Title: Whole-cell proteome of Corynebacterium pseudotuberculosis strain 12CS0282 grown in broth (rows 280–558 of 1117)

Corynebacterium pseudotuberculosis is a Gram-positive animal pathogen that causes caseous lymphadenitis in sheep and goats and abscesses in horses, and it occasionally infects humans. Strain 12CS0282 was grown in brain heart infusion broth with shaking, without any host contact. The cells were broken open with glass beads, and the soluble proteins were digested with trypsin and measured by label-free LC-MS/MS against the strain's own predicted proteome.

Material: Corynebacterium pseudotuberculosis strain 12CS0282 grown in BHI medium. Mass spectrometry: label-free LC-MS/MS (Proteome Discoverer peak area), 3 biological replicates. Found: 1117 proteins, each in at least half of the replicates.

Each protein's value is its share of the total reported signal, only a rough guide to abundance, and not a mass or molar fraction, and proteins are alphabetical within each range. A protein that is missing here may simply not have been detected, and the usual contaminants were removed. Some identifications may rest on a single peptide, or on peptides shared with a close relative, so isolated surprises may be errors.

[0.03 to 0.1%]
  Glucosamine-6-phosphate deaminase (cp12CS0282_00041)
  hypothetical protein (cp12CS0282_00057)
  Tryptophan synthase alpha chain (cp12CS0282_00073)
  hypothetical protein (cp12CS0282_00079)
  N-acetylmuramoyl-L-alanine amidase CwlM (cp12CS0282_00087)
  Iron-sulfur cluster carrier protein (cp12CS0282_00090)
  DNA gyrase subunit B (cp12CS0282_00101)
  DNA gyrase subunit A (cp12CS0282_00105)
  Phospholipase D (cp12CS0282_00124)
  Oligo-1,6-glucosidase 1 (cp12CS0282_00146)
  AMP nucleosidase (cp12CS0282_00164)
  hypothetical protein (cp12CS0282_00166)
  hypothetical protein (cp12CS0282_00172)
  hypothetical protein (cp12CS0282_00175)
  Decaprenylphosphoryl-2-keto-beta-D-erythro-pentose reductase (cp12CS0282_00203)
  Decaprenylphosphoryl-beta-D-ribose oxidase (cp12CS0282_00204)
  hypothetical protein (cp12CS0282_00206)
  hypothetical protein (cp12CS0282_00250)
  2-isopropylmalate synthase (cp12CS0282_00265)
  Purine nucleoside phosphorylase DeoD-type (cp12CS0282_00267)
  Aspartokinase (cp12CS0282_00277)
  Catalase (cp12CS0282_00281)
  putative cold shock protein A (cp12CS0282_00335)
  3-[(3aS,4S,7aS)-7a-methyl-1,5-dioxo-octahydro-1H-inden-4-yl]propanoyl:CoA ligase (cp12CS0282_00342)
  hypothetical protein (cp12CS0282_00347)
  hypothetical protein (cp12CS0282_00348)
  Dihydrolipoyl dehydrogenase (cp12CS0282_00351)
  Fumarate reductase flavoprotein subunit (cp12CS0282_00354)
  Formate acetyltransferase (cp12CS0282_00363)
  hypothetical protein (cp12CS0282_00365)
  hypothetical protein (cp12CS0282_00377)
  Delta-aminolevulinic acid dehydratase (cp12CS0282_00384)
  Protoporphyrinogen oxidase (cp12CS0282_00388)
  1,4-dihydroxy-2-naphthoyl-CoA synthase (cp12CS0282_00404)
  Demethylmenaquinone methyltransferase (cp12CS0282_00411)
  L-lactate dehydrogenase (cp12CS0282_00412)
  Transcription termination/antitermination protein NusG (cp12CS0282_00420)
  Trehalose import ATP-binding protein SugC (cp12CS0282_00497)
  Adenylate kinase (cp12CS0282_00499)
  Translation initiation factor IF-1 (cp12CS0282_00504)
  30S ribosomal protein S11 (cp12CS0282_00506)
  tRNA pseudouridine synthase A (cp12CS0282_00510)
  50S ribosomal protein L13 (cp12CS0282_00520)
  Phosphoglucosamine mutase (cp12CS0282_00522)
  putative protein (cp12CS0282_00531)
  tRNA N6-adenosine threonylcarbamoyltransferase (cp12CS0282_00533)
  10 kDa chaperonin (cp12CS0282_00534)
  hypothetical protein (cp12CS0282_00544)
  Iron-dependent repressor IdeR (cp12CS0282_00561)
  tRNA (cytidine(34)-2'-O)-methyltransferase (cp12CS0282_00562)
  Exodeoxyribonuclease (cp12CS0282_00579)
  hypothetical protein (cp12CS0282_00585)
  N5-carboxyaminoimidazole ribonucleotide synthase (cp12CS0282_00593)
  Ribokinase (cp12CS0282_00603)
  hypothetical protein (cp12CS0282_00617)
  Mannose-6-phosphate isomerase (cp12CS0282_00625)
  DNA-binding response regulator MtrA (cp12CS0282_00630)
  hypothetical protein (cp12CS0282_00637)
  hypothetical protein (cp12CS0282_00638)
  3-phosphoshikimate 1-carboxyvinyltransferase (cp12CS0282_00642)
  hypothetical protein (cp12CS0282_00662)
  Methylmalonyl-CoA carboxyltransferase 5S subunit (cp12CS0282_00685)
  Methylmalonyl-CoA carboxyltransferase 1.3S subunit (cp12CS0282_00688)
  Peptide chain release factor 2 (cp12CS0282_00692)
  Universal stress protein (cp12CS0282_00708)
  hypothetical protein (cp12CS0282_00718)
  Peptide methionine sulfoxide reductase MsrA (cp12CS0282_00729)
  hypothetical protein (cp12CS0282_00768)
  tRNA (guanine-N(7)-)-methyltransferase (cp12CS0282_00780)
  Succinate-semialdehyde dehydrogenase (cp12CS0282_00791)
  dCTP deaminase (cp12CS0282_00793)
  Urease subunit gamma (cp12CS0282_00802)
  Urease accessory protein UreG (cp12CS0282_00807)
  hypothetical protein (cp12CS0282_00840)
  putative ABC transporter ATP-binding protein YknY (cp12CS0282_00841)
  hypothetical protein (cp12CS0282_00848)
  Formate-dependent phosphoribosylglycinamide formyltransferase (cp12CS0282_00891)
  Transcriptional regulator SlyA (cp12CS0282_00927)
  GTP cyclohydrolase 1 (cp12CS0282_00936)
  putative transcriptional regulatory protein TcrX (cp12CS0282_00990)
  hypothetical protein (cp12CS0282_00993)
  Thioredoxin/glutathione peroxidase BtuE (cp12CS0282_01001)
  Mycothiol acetyltransferase (cp12CS0282_01017)
  Cob(I)yrinic acid a,c-diamide adenosyltransferase (cp12CS0282_01041)
  hypothetical protein (cp12CS0282_01044)
  D,L-glycerol 3-phosphate phosphatase (cp12CS0282_01045)
  hypothetical protein (cp12CS0282_01052)
  cp12CS0282_01063
  hypothetical protein (cp12CS0282_01080)
  Oxoglutarate dehydrogenase inhibitor (cp12CS0282_01082)
  Precorrin-8X methylmutase (cp12CS0282_01109)
  putative dipeptidase PepE (cp12CS0282_01115)
  tRNA (adenine(58)-N(1))-methyltransferase TrmI (cp12CS0282_01125)
  hypothetical protein (cp12CS0282_01144)
  putative methylmalonyl-CoA mutase large subunit (cp12CS0282_01153)
  Ferrochelatase (cp12CS0282_01162)
  Vegetative protein 296 (cp12CS0282_01177)
  hypothetical protein (cp12CS0282_01189)
  Putative methyltransferase (cp12CS0282_01206)
  DNA-directed RNA polymerase subunit omega (cp12CS0282_01212)
  hypothetical protein (cp12CS0282_01214)
  Carbamoyl-phosphate synthase small chain (cp12CS0282_01217)
  3-dehydroquinate synthase (cp12CS0282_01228)
  Chorismate synthase (cp12CS0282_01230)
  hypothetical protein (cp12CS0282_01237)
  hypothetical protein (cp12CS0282_01239)
  Histidine--tRNA ligase (cp12CS0282_01249)
  putative protein (cp12CS0282_01251)
  AP-4-A phosphorylase (cp12CS0282_01273)
  1-deoxy-D-xylulose-5-phosphate synthase (cp12CS0282_01289)
  putative RNA methyltransferase (cp12CS0282_01290)
  Polyphosphate glucokinase (cp12CS0282_01298)
  RNA polymerase sigma factor SigA (cp12CS0282_01299)
  Phosphocarrier protein HPr (cp12CS0282_01324)
  tRNA-2-methylthio-N(6)-dimethylallyladenosine synthase (cp12CS0282_01337)
  4-hydroxy-tetrahydrodipicolinate synthase (cp12CS0282_01353)
  Elongation factor 4 (cp12CS0282_01366)
  Transcription termination/antitermination protein NusA (cp12CS0282_01368)
  Proline--tRNA ligase (cp12CS0282_01371)
  Uroporphyrinogen-III C-methyltransferase (cp12CS0282_01373)
  Malate:quinone oxidoreductase (cp12CS0282_01381)
  4-hydroxy-3-methylbut-2-en-1-yl diphosphate synthase (flavodoxin) (cp12CS0282_01389)
  putative protein (cp12CS0282_01406)
  Protein YhgF (cp12CS0282_01410)
  Ribosome maturation factor RimM (cp12CS0282_01414)
  1-(5-phosphoribosyl)-5-[(5-phosphoribosylamino)methylideneamino] imidazole-4-carboxamide isomerase (cp12CS0282_01446)
  Histidinol-phosphate aminotransferase (cp12CS0282_01451)
  Histidinol dehydrogenase (cp12CS0282_01452)
  UDP-N-acetylmuramoylalanine--D-glutamate ligase (cp12CS0282_01487)
  Ribosomal RNA small subunit methyltransferase H (cp12CS0282_01493)
  hypothetical protein (cp12CS0282_01500)
  Cytochrome c oxidase subunit 2 (cp12CS0282_01518)
  Lipoyl synthase (cp12CS0282_01534)
  hypothetical protein (cp12CS0282_01571)
  Glutamine synthetase (cp12CS0282_01578)
  Galactokinase (cp12CS0282_01582)
  hypothetical protein (cp12CS0282_01585)
  GTP cyclohydrolase 1 type 2 (cp12CS0282_01586)
  Glutamine--fructose-6-phosphate aminotransferase [isomerizing] (cp12CS0282_01606)
  PhoH-like protein (cp12CS0282_01624)
  Chaperone protein DnaJ 2 (cp12CS0282_01626)
  Pyridoxal phosphate homeostasis protein (cp12CS0282_01655)
  Elongation factor 4 (cp12CS0282_01665)
  Gamma-glutamyl phosphate reductase (cp12CS0282_01677)
  D-specific alpha-keto acid dehydrogenase (cp12CS0282_01678)
  Dihydrofolate synthase/folylpolyglutamate synthase (cp12CS0282_01691)
  hypothetical protein (cp12CS0282_01694)
  hypothetical protein (cp12CS0282_01730)
  4-hydroxy-tetrahydrodipicolinate synthase (cp12CS0282_01733)
  Putative peroxiredoxin (cp12CS0282_01740)
  putative protein (cp12CS0282_01759)
  Nicotinate phosphoribosyltransferase pncB1 (cp12CS0282_01761)
  Tyrosine--tRNA ligase (cp12CS0282_01794)
  Argininosuccinate lyase (cp12CS0282_01796)
  Phenylalanine--tRNA ligase alpha subunit (cp12CS0282_01805)
  UvrABC system protein A (cp12CS0282_01812)
  PTS system beta-glucoside-specific EIIBCA component (cp12CS0282_01821)
  Phosphopantetheine adenylyltransferase (cp12CS0282_01832)
  hypothetical protein (cp12CS0282_01834)
  D-alanine--D-alanine ligase (cp12CS0282_01840)
  Dihydroxy-acid dehydratase (cp12CS0282_01871)
  Glutamyl-tRNA(Gln) amidotransferase subunit C (cp12CS0282_01886)
  ATP synthase gamma chain (cp12CS0282_01909)
  ATP synthase subunit delta (cp12CS0282_01911)
  Putative threonylcarbamoyl-AMP synthase (cp12CS0282_01917)
  Peptide chain release factor 1 (cp12CS0282_01919)
  Arginine--tRNA ligase (cp12CS0282_01926)
  hypothetical protein (cp12CS0282_01960)
  Putative O-methyltransferase/MSMEI_4947 (cp12CS0282_01970)
  Glucose-1-phosphate adenylyltransferase (cp12CS0282_01971)
  23S rRNA (guanine(748)-N(1))-methyltransferase (cp12CS0282_01975)
  Succinyl-diaminopimelate desuccinylase (cp12CS0282_01981)
  Glutamate-pyruvate aminotransferase AlaC (cp12CS0282_01988)
  1D-myo-inositol 2-acetamido-2-deoxy-alpha-D-glucopyranoside deacetylase (cp12CS0282_01991)
  Oligopeptide-binding protein OppA (cp12CS0282_02001)
  4-hydroxy-3-methylbut-2-enyl diphosphate reductase 2 (cp12CS0282_02019)
  Mycothiol S-conjugate amidase (cp12CS0282_02038)
  hypothetical protein (cp12CS0282_02047)
  Bifunctional protein GlmU (cp12CS0282_02058)
  Pullulanase (cp12CS0282_02060)
  Peptide chain release factor 3 (cp12CS0282_02067)
  Glyceraldehyde-3-phosphate dehydrogenase-like protein (cp12CS0282_02070)
  Polyphosphate:GDP phosphotransferase (cp12CS0282_02076)
  Large-conductance mechanosensitive channel (cp12CS0282_02098)
  hypothetical protein (cp12CS0282_02110)
  3'-phosphoadenosine 5'-phosphate phosphatase (cp12CS0282_02129)
  Phosphoserine aminotransferase (cp12CS0282_02159)
  23S rRNA (guanosine-2'-O-)-methyltransferase RlmB (cp12CS0282_02162)

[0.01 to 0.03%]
  hypothetical protein (cp12CS0282_00004)
  Single-stranded DNA-binding protein (cp12CS0282_00013)
  N-acetyl-D-glucosamine kinase (cp12CS0282_00044)
  hypothetical protein (cp12CS0282_00128)
  hypothetical protein (cp12CS0282_00174)
  hypothetical protein (cp12CS0282_00207)
  L-idonate 5-dehydrogenase (NAD(P)(+)) (cp12CS0282_00245)
  UDP-N-acetylmuramoylalanine--D-glutamate ligase (cp12CS0282_00261)
  hypothetical protein (cp12CS0282_00314)
  dTDP-glucose 4,6-dehydratase (cp12CS0282_00346)
  UDP-N-acetylenolpyruvoylglucosamine reductase (cp12CS0282_00366)
  D-inositol 3-phosphate glycosyltransferase (cp12CS0282_00368)
  50S ribosomal protein L2 (cp12CS0282_00464)
  30S ribosomal protein S8 (cp12CS0282_00483)
  50S ribosomal protein L18 (cp12CS0282_00485)
  hypothetical protein (cp12CS0282_00503)
  putative phosphomannomutase (cp12CS0282_00590)
  Bifunctional ligase/repressor BirA (cp12CS0282_00608)
  Phosphomannomutase/phosphoglucomutase (cp12CS0282_00623)
  ATP-dependent RNA helicase CshA (cp12CS0282_00651)
  hypothetical protein (cp12CS0282_00719)
  Thymidine phosphorylase (cp12CS0282_00731)
  Serine--tRNA ligase (cp12CS0282_00749)
  Diacylglycerol acyltransferase/mycolyltransferase Ag85C (cp12CS0282_00766)
  Urease subunit alpha (cp12CS0282_00804)
  hypothetical protein (cp12CS0282_00885)
  Polyphosphate kinase PPK2B (cp12CS0282_00924)
  Proton/glutamate-aspartate symporter (cp12CS0282_00948)
  Pyrimidine-specific ribonucleoside hydrolase RihA (cp12CS0282_00954)
  HTH-type transcriptional regulator IpsA (cp12CS0282_00973)
  Trehalose-6-phosphate phosphatase (cp12CS0282_00974)
  Phosphoribosylformylglycinamidine synthase subunit PurL (cp12CS0282_01004)
  Glycerol dehydrogenase (cp12CS0282_01033)
  hypothetical protein (cp12CS0282_01036)
  HTH-type transcriptional activator RamA (cp12CS0282_01040)
  UDP-N-acetylglucosamine 1-carboxyvinyltransferase (cp12CS0282_01042)
  hypothetical protein (cp12CS0282_01061)
  Cobalamin biosynthesis protein CobIJ (cp12CS0282_01110)
  Protein PafC (cp12CS0282_01119)
  ATP phosphoribosyltransferase (cp12CS0282_01132)
  L-cysteine:1D-myo-inositol 2-amino-2-deoxy-alpha-D-glucopyranoside ligase (cp12CS0282_01137)
  putative ABC transporter ATP-binding protein YbiT (cp12CS0282_01173)
  Glucose-6-phosphate 1-dehydrogenase 2 (cp12CS0282_01188)
  Riboflavin biosynthesis protein RibBA (cp12CS0282_01202)
  Methionyl-tRNA formyltransferase (cp12CS0282_01207)
  Orotidine 5'-phosphate decarboxylase (cp12CS0282_01215)
  hypothetical protein (cp12CS0282_01224)
  Holliday junction ATP-dependent DNA helicase RuvA (cp12CS0282_01262)
  putative transcriptional regulatory protein/MSMEI_2866 (cp12CS0282_01264)
  Deoxyuridine 5'-triphosphate nucleotidohydrolase (cp12CS0282_01293)
  hypothetical protein (cp12CS0282_01309)
  LexA repressor (cp12CS0282_01318)
  hypothetical protein (cp12CS0282_01333)
  Protein RecA (cp12CS0282_01339)
  hypothetical protein (cp12CS0282_01340)
  tRNA pseudouridine synthase B (cp12CS0282_01360)
  hypothetical protein (cp12CS0282_01372)
  1-deoxy-D-xylulose 5-phosphate reductoisomerase (cp12CS0282_01391)
  putative hydrolase YxeP (cp12CS0282_01435)
  HTH-type transcriptional regulator BetI (cp12CS0282_01456)
  L-threonine dehydratase biosynthetic IlvA (cp12CS0282_01465)
  DNA polymerase III subunit alpha (cp12CS0282_01466)
  hypothetical protein (cp12CS0282_01472)
  UDP-N-acetylmuramate--L-alanine ligase (cp12CS0282_01484)
  UDP-N-acetylmuramoyl-tripeptide--D-alanyl-D-alanine ligase (cp12CS0282_01489)
  Putative asparagine synthetase [glutamine-hydrolyzing] (cp12CS0282_01519)
  Ribosomal RNA small subunit methyltransferase E (cp12CS0282_01625)
  cp12CS0282_01682
  Acrylyl-CoA reductase AcuI (cp12CS0282_01729)
  Phosphoglucomutase (cp12CS0282_01788)
  Bacitracin export ATP-binding protein BceA (cp12CS0282_01792)
  hypothetical protein (cp12CS0282_01795)
  hypothetical protein (cp12CS0282_01807)
  hypothetical protein (cp12CS0282_01814)
  Universal stress protein (cp12CS0282_01817)
  Uracil-DNA glycosylase (cp12CS0282_01837)
  hypothetical protein (cp12CS0282_01862)
  Ketol-acid reductoisomerase (NADP(+)) (cp12CS0282_01864)
  DNA ligase A (cp12CS0282_01888)
  hypothetical protein (cp12CS0282_01940)
  hypothetical protein (cp12CS0282_01964)
  Alpha-maltose-1-phosphate synthase (cp12CS0282_01972)
  Levanase (cp12CS0282_01974)
  hypothetical protein (cp12CS0282_02007)
  Exodeoxyribonuclease 7 small subunit (cp12CS0282_02021)
  hypothetical protein (cp12CS0282_02027)
  Response regulator MprA (cp12CS0282_02103)
  hypothetical protein (cp12CS0282_02122)
  G/U mismatch-specific DNA glycosylase (cp12CS0282_02127)
  HTH-type transcriptional regulator SgrR (cp12CS0282_02139)
  putative protein (cp12CS0282_02160)